== Proteome changes in human HT-29 colorectal cancer cells after 24 h of 50 µM mitragynine [1-261 of 1306] ==

HT-29 human colorectal adenocarcinoma cells were treated with 50 µM mitragynine or 0.1% DMSO vehicle for 24 h and analysed by label-free proteomics. Mitragynine is the main indole alkaloid of Mitragyna speciosa (kratom) and binds opioid receptors; at this concentration it is cytotoxic to these cells.

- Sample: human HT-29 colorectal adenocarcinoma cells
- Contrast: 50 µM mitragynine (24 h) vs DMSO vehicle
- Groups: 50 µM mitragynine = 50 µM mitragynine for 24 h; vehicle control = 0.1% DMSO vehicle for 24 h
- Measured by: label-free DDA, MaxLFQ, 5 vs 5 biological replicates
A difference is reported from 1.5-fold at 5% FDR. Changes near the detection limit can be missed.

Of 3608 proteins tested, 688 were higher and 618 lower in “50 µM mitragynine” than in “vehicle control”.

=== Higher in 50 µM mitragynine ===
Gene	Protein	Factor	Same direction in
TAX1BP1	Tax1-binding protein 1	15-fold	5/5
GDF15	Growth/differentiation factor 15	14-fold	5/5
NCOA4	Nuclear receptor coactivator 4	13-fold	5/5
RRBP1	Ribosome-binding protein 1	11-fold	5/5
MTF2	Metal-response element-binding transcription factor 2	10-fold	5/5
SQSTM1	Sequestosome-1	9.6-fold	5/5
FTH1	Ferritin heavy chain	9.1-fold	5/5
COIL	Coilin	7.3-fold	5/5
FTL	Ferritin light chain	6.9-fold	5/5
CCPG1	Cell cycle progression protein 1	6.8-fold	5/5
SEMA3B	Semaphorin-3B	6.1-fold	5/5
RNF149	E3 ubiquitin-protein ligase RNF149	6-fold	5/5
EDC4	Enhancer of mRNA-decapping protein 4	5.9-fold	2/2
NBR1	Next to BRCA1 gene 1 protein	5.2-fold	5/5
AFF4	AF4/FMR2 family member 4	5-fold	5/5
BBX	HMG box transcription factor BBX	4.8-fold	5/5
CBX4	E3 SUMO-protein ligase CBX4	4.7-fold	5/5
HSPA13	Heat shock 70 kDa protein 13	4.6-fold	5/5
S100A9	Protein S100-A9	4.6-fold	5/5
HDDC2	5'-deoxynucleotidase HDDC2	4.3-fold	5/5
ZRANB2	Zinc finger Ran-binding domain-containing protein 2	4.2-fold	5/5
TAF3	Transcription initiation factor TFIID subunit 3	4.2-fold	5/5
JAK1	Tyrosine-protein kinase JAK1	4.2-fold	5/5
RP9	Retinitis pigmentosa 9 protein	3.8-fold	5/5
H2BC13	Histone H2B type 1-L	3.8-fold	5/5
GRN	Progranulin	3.7-fold	5/5
RSBN1	Lysine-specific demethylase 9	3.6-fold	5/5
SPINT1	Kunitz-type protease inhibitor 1	3.6-fold	5/5
EP400	E1A-binding protein p400	3.5-fold	5/5
KDELR3	ER lumen protein-retaining receptor 3	3.5-fold	5/5
SMS	Spermine synthase	3.5-fold	5/5
TTF2	Transcription termination factor 2	3.5-fold	3/3
FXR2	RNA-binding protein FXR2	3.4-fold	5/5
NSA2	Ribosome biogenesis protein NSA2 homolog	3.4-fold	5/5
PKP1	Plakophilin-1	3.4-fold	5/5
MAP1LC3B2	Microtubule-associated protein 1 light chain 3 beta 2	3.4-fold	5/5
GATAD2B	Transcriptional repressor p66-beta	3.3-fold	5/5
LRP10	Low-density lipoprotein receptor-related protein 10	3.3-fold	5/5
BRD4	Bromodomain-containing protein 4	3.3-fold	5/5
IBTK	Inhibitor of Bruton tyrosine kinase	3.3-fold	5/5
MDC1	Mediator of DNA damage checkpoint protein 1	3.2-fold	5/5
GCLM	Glutamate--cysteine ligase regulatory subunit	3.2-fold	5/5
DNAJB14	DnaJ homolog subfamily B member 14	3.2-fold	5/5
PHRF1	PHD and RING finger domain-containing protein 1	3.2-fold	5/5
PCDH1	Protocadherin-1	3.1-fold	5/5
AHCTF1	Protein ELYS	3.1-fold	5/5
FYTTD1	UAP56-interacting factor	3.1-fold	5/5
GULP1	PTB domain-containing engulfment adapter protein 1	3.1-fold	5/5
OGA	Protein O-GlcNAcase	3.1-fold	5/5
TFPI	Tissue factor pathway inhibitor	3.1-fold	5/5
PNISR	Arginine/serine-rich protein PNISR	3.1-fold	5/5
SLC7A11	Cystine/glutamate transporter	3.1-fold	5/5
NFXL1	NF-X1-type zinc finger protein NFXL1	3.1-fold	5/5
TPRG1L	Tumor protein p63-regulated gene 1-like protein	3-fold	5/5
CTDSPL2	CTD small phosphatase-like protein 2	3-fold	5/5
A0A1U9XBB2	Mediator of DNA damage checkpoint protein 1	3-fold	5/5
UTP3	Something about silencing protein 10	3-fold	5/5
ZNF281	Zinc finger protein 281	3-fold	5/5
QPCT	Glutaminyl-peptide cyclotransferase	3-fold	5/5
GOLM2	Protein GOLM2	3-fold	5/5
GOLGA2	Golgin subfamily A member 2	3-fold	5/5
CD55	Complement decay-accelerating factor	2.9-fold	4/5
ADGRG6	Adhesion G-protein coupled receptor G6	2.9-fold	5/5
SPTY2D1	Protein SPT2 homolog	2.9-fold	5/5
COL17A1	Collagen alpha-1(XVII) chain	2.9-fold	5/5
NOP53	Ribosome biogenesis protein NOP53	2.9-fold	5/5
Q8TD98	MLL/AF4 fusion protein	2.9-fold	5/5
SNX3	Sorting nexin-3	2.9-fold	5/5
GOLGB1	Golgin subfamily B member 1	2.9-fold	5/5
LLPH	Protein LLP homolog	2.9-fold	5/5
RIF1	Telomere-associated protein RIF1	2.9-fold	5/5
HGS	Hepatocyte growth factor-regulated tyrosine kinase substrate	2.9-fold	5/5
SGMS2	Phosphatidylcholine:ceramide cholinephosphotransferase 2	2.9-fold	5/5
KLC2	Kinesin light chain 2	2.9-fold	5/5
SRRM1	Serine/arginine repetitive matrix protein 1	2.8-fold	5/5
IFIT3	Interferon-induced protein with tetratricopeptide repeats 3	2.8-fold	5/5
ARFGEF2	Brefeldin A-inhibited guanine nucleotide-exchange protein 2	2.8-fold	5/5
CHD2	Chromodomain-helicase-DNA-binding protein 2	2.8-fold	5/5
COL18A1	Collagen alpha-1(XVIII) chain	2.8-fold	5/5
ADGRG1	Adhesion G-protein coupled receptor G1	2.8-fold	5/5
ZDHHC5	Palmitoyltransferase ZDHHC5	2.8-fold	5/5
MARCKS	Myristoylated alanine-rich C-kinase substrate	2.8-fold	5/5
PXMP4	Peroxisomal membrane protein 4	2.8-fold	5/5
POM121C	Nuclear envelope pore membrane protein POM 121C	2.8-fold	5/5
FNDC3B	Fibronectin type III domain-containing protein 3B	2.8-fold	5/5
CHTOP	Chromatin target of PRMT1 protein	2.8-fold	5/5
AHNAK2	Protein AHNAK2	2.8-fold	5/5
NOLC1	Nucleolar and coiled-body phosphoprotein 1	2.8-fold	5/5
WASL	Actin nucleation-promoting factor WASL	2.8-fold	5/5
B4DYZ1	ATP-dependent RNA helicase	2.8-fold	5/5
CWC25	Pre-mRNA-splicing factor CWC25 homolog	2.8-fold	5/5
TMEM185B	Transmembrane protein 185B	2.8-fold	5/5
RSL24D1	Probable ribosome biogenesis protein RLP24	2.8-fold	5/5
SREK1	Splicing regulatory glutamine/lysine-rich protein 1	2.7-fold	5/5
NCCRP1	F-box only protein 50	2.7-fold	5/5
LAMB3	Laminin subunit beta-3	2.7-fold	5/5

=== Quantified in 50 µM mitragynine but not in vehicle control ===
Gene	Description	Replicates detected
ABHD2	Monoacylglycerol lipase ABHD2	5/5
BHLHA15	Class A basic helix-loop-helix protein 15	5/5
TNIP1	TNFAIP3-interacting protein 1	5/5
CTU1	Cytoplasmic tRNA 2-thiolation protein 1	5/5
CTSS	Cathepsin S	5/5
NUS1	Dehydrodolichyl diphosphate synthase complex subunit NUS1	5/5
CDK12	Cyclin-dependent kinase 12	4/5
TKFC	Triokinase/FMN cyclase	4/5
LARP1B	La-related protein 1B	5/5

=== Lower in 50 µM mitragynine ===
Gene name	Protein	Factor	Same direction in
H3C1	Histone H3.1	18-fold	5/5
GLUD1	Glutamate dehydrogenase 1, mitochondrial	5.9-fold	2/2
PEX16	Peroxisomal membrane protein PEX16	5.4-fold	2/2
TOR4A	Torsin-4A	5.3-fold	4/4
GOT2	Aspartate aminotransferase, mitochondrial	4.5-fold	5/5
OK/KNS-cl.6	Ribosomal protein S2	4.4-fold	5/5
FUNDC2	FUN14 domain-containing protein 2	4.3-fold	5/5
SOX8	SRY-box transcription factor 8	4.2-fold	2/2
GNPAT	Dihydroxyacetone phosphate acyltransferase	3.9-fold	5/5
H3-3A	Histone H3.3	3.8-fold	5/5
CSNK2B	Casein kinase II subunit beta	3.8-fold	4/4
NT5DC2	5'-nucleotidase domain-containing protein 2	3.6-fold	4/4
RPL30	Large ribosomal subunit protein eL30	3.5-fold	5/5
DYNLL1	Dynein light chain 1, cytoplasmic	3.5-fold	5/5
SDHAF2	Succinate dehydrogenase assembly factor 2, mitochondrial	3.4-fold	4/4
MYDGF	Myeloid-derived growth factor	3.4-fold	5/5
PEBP1	Phosphatidylethanolamine-binding protein 1	3.3-fold	5/5
PTGES3	Prostaglandin E synthase 3	3.3-fold	5/5
CCDC71L	Coiled-coil domain-containing protein 71L	3.3-fold	4/4
GOT1	Aspartate aminotransferase, cytoplasmic	3.2-fold	2/2
LMAN2L	VIP36-like protein	3.2-fold	3/3
ADISSP	Adipose-secreted signaling protein	3.1-fold	4/4
UQCRH	Cytochrome b-c1 complex subunit 6, mitochondrial	3.1-fold	5/5
TNS4	Tensin-4	3.1-fold	5/5
H6PD	GDH/6PGL endoplasmic bifunctional protein	3.1-fold	2/2
HACD2	Very-long-chain (3R)-3-hydroxyacyl-CoA dehydratase 2	3.1-fold	5/5
GPI	Glucose-6-phosphate isomerase	3-fold	5/5
NDUFA9	NADH dehydrogenase [ubiquinone] 1 alpha subcomplex subunit 9, mitochondrial	2.9-fold	5/5
MRM2	rRNA methyltransferase 2, mitochondrial	2.8-fold	3/3
RHOA	Transforming protein RhoA	2.8-fold	5/5
MRPL53	Large ribosomal subunit protein mL53	2.8-fold	5/5
FARS2	Phenylalanine--tRNA ligase, mitochondrial	2.8-fold	3/3
SNRPB	Small nuclear ribonucleoprotein-associated proteins B and B'	2.8-fold	5/5
PIGT	GPI-anchor transamidase component PIGT	2.8-fold	5/5
SLC18B1	MFS-type transporter SLC18B1	2.8-fold	3/3
DPY19L4	Probable C-mannosyltransferase DPY19L4	2.8-fold	2/2
TSPO	Translocator protein	2.8-fold	5/5
PEX11A	Peroxisomal membrane protein 11A	2.8-fold	5/5
TBRG4	FAST kinase domain-containing protein 4	2.7-fold	5/5
ALG8	Dolichyl pyrophosphate Glc1Man9GlcNAc2 alpha-1,3-glucosyltransferase	2.7-fold	5/5
PPIC	Peptidyl-prolyl cis-trans isomerase C	2.7-fold	5/5
SLC39A1	Zinc transporter ZIP1	2.7-fold	4/4
H3BN98	40S ribosomal protein S15a	2.7-fold	5/5
GLB1L2	Beta-galactosidase-1-like protein 2	2.7-fold	5/5
TMEM63A	Mechanosensitive cation channel TMEM63A	2.6-fold	5/5
SLC25A44	Solute carrier family 25 member 44	2.6-fold	5/5
UNC93B1	Protein unc-93 homolog B1	2.6-fold	5/5
PPCS	Phosphopantothenate--cysteine ligase	2.5-fold	4/4
FASTKD2	FAST kinase domain-containing protein 2, mitochondrial	2.5-fold	5/5
TMEM70	Transmembrane protein 70, mitochondrial	2.5-fold	5/5
TOMM40	Mitochondrial import receptor subunit TOM40 homolog	2.5-fold	5/5
OXA1L	Oxidase (Cytochrome c) assembly 1-like	2.5-fold	5/5
MRPL49	Large ribosomal subunit protein mL49	2.5-fold	5/5
RAP2B	Ras-related protein Rap-2b	2.5-fold	3/3
LSM6	U6 snRNA-associated Sm-like protein LSm6	2.5-fold	5/5
SLC35A1	CMP-sialic acid transporter	2.5-fold	5/5
UGT8	2-hydroxyacylsphingosine 1-beta-galactosyltransferase	2.5-fold	5/5
DPM1	Dolichol-phosphate mannosyltransferase subunit 1	2.4-fold	5/5
CYP2S1	Cytochrome P450 2S1	2.4-fold	5/5
NUDT16	U8 snoRNA-decapping enzyme	2.4-fold	4/4
RAB14	Ras-related protein Rab-14	2.4-fold	5/5
UGT1A8	UDP-glucuronosyltransferase 1A8	2.4-fold	3/3
ATP5MG	ATP synthase F(0) complex subunit g, mitochondrial	2.4-fold	5/5
TIMM23	Mitochondrial import inner membrane translocase subunit Tim23	2.4-fold	5/5
UPF3B	Regulator of nonsense transcripts 3B	2.4-fold	4/4
MRPL50	Large ribosomal subunit protein mL50	2.4-fold	5/5
CS	Citrate synthase, mitochondrial	2.4-fold	5/5
YME1L1	ATP-dependent zinc metalloprotease YME1L1	2.4-fold	5/5
TRPM4	Transient receptor potential cation channel subfamily M member 4	2.4-fold	2/2
HSDL1	Inactive hydroxysteroid dehydrogenase-like protein 1	2.4-fold	3/3
YA61	glyceraldehyde-3-phosphate dehydrogenase (NADP(+)) (phosphorylating)	2.3-fold	5/5
TMEM14C	Transmembrane protein 14C	2.3-fold	5/5
SLC12A2	Solute carrier family 12 member 2	2.3-fold	5/5
DDAH1	N(G),N(G)-dimethylarginine dimethylaminohydrolase 1	2.3-fold	5/5
MAOA	Amine oxidase [flavin-containing] A	2.3-fold	5/5
RPL12	Large ribosomal subunit protein uL11	2.3-fold	5/5
EIF3L	Eukaryotic translation initiation factor 3 subunit L	2.3-fold	5/5
ATP6V0C	V-type proton ATPase 16 kDa proteolipid subunit c	2.3-fold	5/5
COX15	Heme A synthase COX15	2.3-fold	5/5
USP39	Ubiquitin carboxyl-terminal hydrolase 39	2.3-fold	5/5
GLOD4	Glyoxalase domain-containing protein 4	2.3-fold	4/4
SNRPD3	Small nuclear ribonucleoprotein Sm D3	2.3-fold	5/5
LIG1	DNA ligase 1	2.3-fold	4/4
SLC41A3	Solute carrier family 41 member 3	2.3-fold	5/5
MT-ND4	NADH-ubiquinone oxidoreductase chain 4	2.3-fold	5/5
TIMM17B	Mitochondrial import inner membrane translocase subunit Tim17-B	2.3-fold	5/5
MCCC2	Methylcrotonoyl-CoA carboxylase beta chain, mitochondrial	2.2-fold	5/5
BRCC3	Lys-63-specific deubiquitinase BRCC36	2.2-fold	3/3
PHB2	Prohibitin-2	2.2-fold	5/5
SYNGR2	Synaptogyrin-2	2.2-fold	5/5
BCS1L	Mitochondrial chaperone BCS1	2.2-fold	5/5
SCCPDH	Saccharopine dehydrogenase-like oxidoreductase	2.2-fold	5/5
POTEE	POTE ankyrin domain family member E	2.2-fold	4/4
NOMO3	BOS complex subunit NOMO3	2.2-fold	5/5
TPI1	Triosephosphate isomerase	2.2-fold	5/5

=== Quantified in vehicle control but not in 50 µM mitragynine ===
Symbol	Protein name	Replicates detected
BPHL	Serine hydrolase BPHL	5/5
SEC13	Protein SEC13 homolog	5/5
RAB5A	Ras-related protein Rab-5A	5/5
PRKAR2A	cAMP-dependent protein kinase type II-alpha regulatory subunit	5/5
COPS8	COP9 signalosome complex subunit 8	5/5
CHD3	Chromodomain-helicase-DNA-binding protein 3	5/5
NEMP1	Nuclear envelope integral membrane protein 1	5/5
SAR1B	Small COPII coat GTPase SAR1B	4/5
ZDHHC6	Palmitoyltransferase ZDHHC6	5/5
PEX12	Peroxisome assembly protein 12	5/5
TMEM238	Transmembrane protein 238	5/5
HMCES	Abasic site processing protein HMCES	5/5
RRM2	Ribonucleoside-diphosphate reductase subunit M2	5/5
B4DVS4	cDNA FLJ57619, highly similar to Delta 3,5-delta 2,4-dienoyl-CoA isomerase, mitochondrial	5/5
ACAD8	Isobutyryl-CoA dehydrogenase, mitochondrial	4/5
ZNF616	Zinc finger protein 616	5/5
MICU1	Calcium uptake protein 1, mitochondrial	5/5
HMGCS1	Hydroxymethylglutaryl-CoA synthase, cytoplasmic	4/5
GTF2H4	General transcription factor IIH subunit 4	5/5
RAB4B	Ras-related protein Rab-4B	5/5
PKP4	Plakophilin-4	5/5
PHF3	PHD finger protein 3	4/5
PNPLA6	Patatin-like phospholipase domain-containing protein 6	5/5
XPO7	Exportin-7	5/5
A0A1W2PNV4	Actin-related protein 2/3 complex subunit 1A	5/5
EIF3M	Eukaryotic translation initiation factor 3 subunit M	5/5
NADK2	NAD kinase 2, mitochondrial	5/5
FAM20B	Glycosaminoglycan xylosylkinase	4/5
GATB	Glutamyl-tRNA(Gln) amidotransferase subunit B, mitochondrial	5/5
GDPD1	Lysophospholipase D GDPD1	5/5
HNF1B	Hepatocyte nuclear factor 1-beta	5/5
CUL4B	Cullin-4B	5/5
ITPR2	Inositol 1,4,5-trisphosphate-gated calcium channel ITPR2	5/5
ADSL	Adenylosuccinate lyase	5/5
MSRB2	Methionine-R-sulfoxide reductase B2, mitochondrial	5/5
ECHDC1	Ethylmalonyl-CoA decarboxylase	5/5
A0A0G2R4E5	MLL4/GPS2 fusion protein	5/5
DOCK9	Dedicator of cytokinesis protein 9	4/5
PUM2	Pumilio homolog 2	5/5
FOXP4	Forkhead box protein P4	5/5
WAPL	Wings apart-like protein homolog	4/5
BSPRY	B box and SPRY domain-containing protein	5/5
GAPVD1	GTPase-activating protein and VPS9 domain-containing protein 1	4/5
SNUPN	Snurportin-1	4/5
NT5DC3	5'-nucleotidase domain-containing protein 3	5/5
TIMM10	Mitochondrial import inner membrane translocase subunit Tim10	5/5
KMT2B	Histone-lysine N-methyltransferase 2B	5/5
B4E1Q1	cDNA FLJ55485, highly similar to Heat shock cognate 71 kDa protein	5/5
SLC15A4	Solute carrier family 15 member 4	5/5
SYNE2	Nesprin-2	5/5
SPTBN2	Spectrin beta chain, non-erythrocytic 2	4/5
NCAPH	Condensin complex subunit 2	4/5
CTDNEP1	CTD nuclear envelope phosphatase 1	5/5
SBNO1	Protein strawberry notch homolog 1	5/5
SYTL2	Synaptotagmin-like protein 2	4/5
ENC1	Ectoderm-neural cortex protein 1	5/5
ABCB10	ATP-binding cassette sub-family B member 10, mitochondrial	5/5
PIGB	GPI alpha-1,2-mannosyltransferase 3	5/5
MVD	Diphosphomevalonate decarboxylase	4/5
IGBP1	Immunoglobulin-binding protein 1	5/5
MIA	Melanoma-derived growth regulatory protein	5/5

Autophagy cargo receptors (TAX1BP1, SQSTM1, NBR1, CCPG1, NCOA4) and ferritins rise strongly together with GDF15 and JAK1. Mitochondrial enzymes and respiratory-chain proteins such as GLUD1, GOT2, NDUFA9 and UQCRH fall, and the replication enzyme RRM2 was not detected in treated cells. This concentration is well above the 48 h IC50, so loss of viable cells may contribute.